## Staphylococcus aureus Phosphate acetyltransferase (pta)

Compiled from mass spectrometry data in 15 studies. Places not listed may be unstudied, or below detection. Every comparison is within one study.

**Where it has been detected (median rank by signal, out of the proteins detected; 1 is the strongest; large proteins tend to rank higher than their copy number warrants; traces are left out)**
- cultured cells [no. 120 of 1300 (12 studies, middle half 62 to 220)]

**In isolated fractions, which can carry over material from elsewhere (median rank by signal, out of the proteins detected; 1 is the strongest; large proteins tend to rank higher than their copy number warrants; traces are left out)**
- cultured cells, culture medium [no. 120 of 510 (3 studies, 99 to 140)]

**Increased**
- 16 h vs 3 h of growth — secreted proteins from Staphylococcus aureus USA300 LAC cultures grown in TSB — 1.7-fold (n=4)
- SS1045B (0.5 uM, 18 h) vs DMSO vehicle — culture supernatant (secretome) of methicillin-resistant Staphylococcus aureus MRSA-1369 grown in chemically defined medium — 1.5-fold (n=3)

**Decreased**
- crizotinib (0.5x MIC, 2 h) vs untreated — S. aureus Newman cultured in TSB — 1.5-fold (n=3)
- growth in milk vs growth on BHI — Staphylococcus aureus JE2 (MRSA) cultures grown on agar — 5.2-fold (n=5)
- growth in milk vs growth on bovine serum — Staphylococcus aureus JE2 (MRSA) cultures grown on agar — 3.2-fold (n=5)